Dennd11 – DENN domain-containing protein 11 in Mus musculus

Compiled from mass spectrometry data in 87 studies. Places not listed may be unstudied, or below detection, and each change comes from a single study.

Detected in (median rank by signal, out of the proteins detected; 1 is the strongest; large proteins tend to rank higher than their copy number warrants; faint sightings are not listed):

• hematopoietic progenitor cells — rank 1300 of 6600 (1 study)
• Th17 cells — rank 1700 of 6000 (1 study)
• mini-oocytes — rank 2000 of 6000 (1 study)
• late 2-cell embryo — rank 2000 of 5200 (2 studies, 1600 to 2500)
• MII oocytes — rank 2100 of 5200 (2 studies, 1900 to 2300)
• late 1-cell embryo — rank 2100 of 5200 (2 studies, 1800 to 2300)
• Paneth cells — rank 2200 of 4600 (1 study)
• Th2 cells — rank 2900 of 7200 (2 studies, 2200 to 3600)
• Paneth cells (Mus musculus with Salmonella enterica) — rank 2300 of 4600 (1 study)
• pancreatic islets — rank 3100 of 7200 (4 studies, 1500 to 3300)
• hippocampal neurons — rank 3400 of 8000 (1 study)
• KP-1 cells — rank 2300 of 3600 (1 study)
• corpus callosum — rank 2800 of 5100 (2 studies, 2100 to 3600)
• KPK cells — rank 2400 of 3700 (1 study)
• cerebellum — rank 3300 of 6600 (5 studies, 2600 to 4000)
• cytotoxic T cells — rank 3400 of 6700 (4 studies, 3100 to 3600)
• pancreas — rank 3600 of 7400 (2 studies, 3500 to 3700)
• nucleus accumbens — rank 3100 of 5400 (1 study)
• hypothalamus — rank 3800 of 6700 (4 studies, 1700 to 4800)
• striatum — rank 3900 of 7200 (4 studies, 3400 to 4600)
• lymph node T cells — rank 3900 of 7000 (1 study)
• brain — rank 3900 of 6800 (16 studies, middle half 3500 to 4100)
• hippocampus — rank 3900 of 6700 (7 studies, 1500 to 5500)
• embryonic stem cells — rank 3600 of 5700 (1 study)
• glomeruli — rank 4700 of 9700 (1 study)
• CD8+ T cells — rank 4100 of 7100 (3 studies, 4100 to 4200)
• colon epithelial cells — rank 4400 of 7700 (1 study)
• cerebral cortex — rank 4200 of 6800 (6 studies, 3200 to 4700)
• CD4+ T cells — rank 4400 of 7400 (2 studies, 4100 to 4700)
• T cells — rank 4500 of 7400 (1 study)
• posterior presomitic mesoderm — rank 4500 of 7400 (1 study)
• anterior presomitic mesoderm — rank 4600 of 7500 (1 study)
• forebrain — rank 4600 of 7600 (1 study)
• liver — rank 4600 of 7400 (2 studies, 4600 to 4700)
• neural progenitor cells — rank 4300 of 6300 (1 study)
• BV-2 cells — rank 5300 of 8100 (1 study)
• somites — rank 5100 of 7500 (1 study)
• thalamus — rank 5600 of 8800 (1 study)
• spinal cord macrophages — rank 5700 of 8400 (1 study)
• hepatoma cells — rank 5900 of 8600 (1 study)
• colon — rank 6300 of 9400 (2 studies, 6100 to 6400)

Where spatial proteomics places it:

• plasma membrane — cortical neurons

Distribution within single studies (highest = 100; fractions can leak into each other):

• MII oocytes 100, 4-cell embryo 95, late 1-cell embryo 93, 8-cell embryo 78, down to blastocyst 40

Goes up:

• TLR9 ligand added vs none, in wild-type B cells stimulated with anti-IgM and anti-CD40, in splenic CD23+ B cells from mice, purified and stimulated in vitro: 1.9x (n=4)
• TLR9 ligand added vs none, in Rock1 knockout B cells stimulated with anti-IgM and anti-CD40, in splenic CD23+ B cells from mice, purified and stimulated in vitro: 1.7x (n=4)
• anti-CD40 + IL-4 (40 h) vs naive, in B cells purified from lymph nodes of adult C57BL/6 mice: 2.9x (n=3)
• anti-IgM + anti-CD40 (40 h) vs naive, in B cells purified from lymph nodes of adult C57BL/6 mice: 2.7x (n=3)
• anti-IgM + anti-CD40 + IL-4 (40 h) vs naive, in B cells purified from lymph nodes of adult C57BL/6 mice: 4x (n=3)
• anti-IgM + IL-4 (40 h) vs naive, in B cells purified from lymph nodes of adult C57BL/6 mice: 3.9x (n=3)
• 4 weeks vs 1 week of age, in brain of C57BL/6J mice: 1.9x (n=9)
• 4F mini-oocytes (day 21) vs in vivo fully grown oocytes, in oocyte-like cells (mini-oocytes) induced in culture from mouse embryonic stem cells vs fully grown oocytes collected from ovaries of mice: 6.7x (n=3)
• 8F mini-oocytes (day 21) vs in vivo fully grown oocytes, in oocyte-like cells (mini-oocytes) induced in culture from mouse embryonic stem cells vs fully grown oocytes collected from ovaries of mice: 4.9x (n=3)
• beta-cell Vps41 knockout vs floxed control, in pancreatic islets of female mice: 1.5x (n=3)
• hypoxia vs normoxia, wild type, in murine T cells: 2x (n=4)

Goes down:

• Compound 27 Elovl1 inhibitor (5 days) vs vehicle, in cytoplasmic fraction of bone marrow cells from INR leukemic mice co-cultured with bone marrow endothelial cells: 1.6x (n=3)
• zygotene vs leptotene spermatocytes, in sorted male germ cells from mouse testis: 1.7x (n=3)

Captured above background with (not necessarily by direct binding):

• LysoTag lysosome IP vs mock IP, wild-type VPS35, in anti-HA pull-downs from immortalized mouse embryonic fibroblasts: quantified only in WT lysosome IP (n=6)
• LysoTag lysosome IP vs mock IP, VPS35 D620N, in anti-HA pull-downs from immortalized mouse embryonic fibroblasts: quantified only in D620N lysosome IP (n=6)
• LysoTag lysosome IP vs mock IP, in anti-HA pull-downs from homozygous VPS35 D620N knock-in mouse embryonic fibroblasts: quantified only in DMSO lysosome IP (n=6)

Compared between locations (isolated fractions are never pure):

• cerebellum vs frontal cortex, in Mus musculus: 1.6x higher (n=8)